ygiB (UPF0441 protein YgiB), Escherichia coli

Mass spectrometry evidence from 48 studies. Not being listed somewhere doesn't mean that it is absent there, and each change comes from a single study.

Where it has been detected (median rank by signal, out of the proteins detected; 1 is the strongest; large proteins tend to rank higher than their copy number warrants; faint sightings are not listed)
• biofilm [#970 of 2100 (2 studies, 850 to 1100)]
• cultured cells [#950 of 1900 (37 studies, middle half 800 to 1100)]
• cultured cells (Escherichia coli with Escherichia phage hildybeyeler) [#1200 of 2400 (1 study)]
• cultured cells (Escherichia coli with Escherichia virus T7) [#1800 of 2700 (1 study)]

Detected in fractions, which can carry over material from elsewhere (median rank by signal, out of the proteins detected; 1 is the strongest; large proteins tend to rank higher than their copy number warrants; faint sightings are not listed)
• cultured cells, outer membrane [#93 of 400 (1 study)]
• cultured cells, Tris/SDS-soluble fraction [#160 of 650 (1 study)]
• cultured cells, membrane vesicles, gradient fraction 2 [#210 of 760 (1 study)]
• cultured cells, membrane vesicles, gradient fraction 5 [#390 of 2000 (1 study)]
• cultured cells, membrane vesicles, gradient fraction 4 [#390 of 2000 (1 study)]
• cultured cells, membrane vesicles, gradient fraction 6 [#410 of 2000 (1 study)]
• cultured cells, insoluble fraction [#400 of 1900 (1 study)]
• cultured cells, membrane vesicles, gradient fraction 3 [#390 of 1600 (1 study)]
• cultured cells, membranes [#470 of 2000 (1 study)]
• cultured cells, membrane vesicles, gradient fraction 7 [#480 of 2000 (1 study)]
• cultured cells, membrane vesicles, gradient fraction 11 [#500 of 1900 (1 study)]
• cultured cells, membrane vesicles, gradient fraction 8 [#560 of 2000 (1 study)]

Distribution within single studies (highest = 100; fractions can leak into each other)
• fractions of cultured cells: membrane vesicles, gradient fraction 4 100, membrane vesicles, gradient fraction 5 89, membrane vesicles, gradient fraction 3 86, membrane vesicles, gradient fraction 2 80, down to membrane vesicles 41
• fractions of cultured cells: Tris/SDS-soluble fraction 100, Tris/Triton X-100-soluble fraction 48

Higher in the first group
• 90 min outgrowth vs stationary phase (0 min), in Escherichia coli K-12 cells growing in LB: 5.3× (n=2)
• early stationary phase vs exponential phase, in Escherichia coli K-12 DH5α cells grown in M9LB medium: 2× (n=3)
• 0.45 mM glyphosate from start (chronic) vs vehicle control, in Escherichia coli K-12 MG1655 cultures in minimal medium: 2.1× (n=3)
• 0.95 mM glyphosate from start (chronic) vs vehicle control, in Escherichia coli K-12 MG1655 cultures in minimal medium: 2.3× (n=3)
• tsp deletion vs wild type, in Escherichia coli K-12 MG1655 cells in late stationary phase LB culture: 8.8× (n=3)

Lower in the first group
• editing-deficient IleRS vs wild-type IleRS, both with clpB deletion and norvaline added, in Escherichia coli K-12 cells: 1.6× (n=4)
• periplasmic hGH production (Hbp signal peptide) vs empty vector, in Escherichia coli W3110 Δrha cells carrying a rhamnose-inducible expression vector, grown in LB: quantified only in empty vector (n=3)

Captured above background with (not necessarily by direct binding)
• PpiD-SPA pull-down vs control pull-down, in anti-FLAG pull-downs of peptidisc-reconstituted membrane proteome from Escherichia coli K-12 cells: 6.9× (n=6)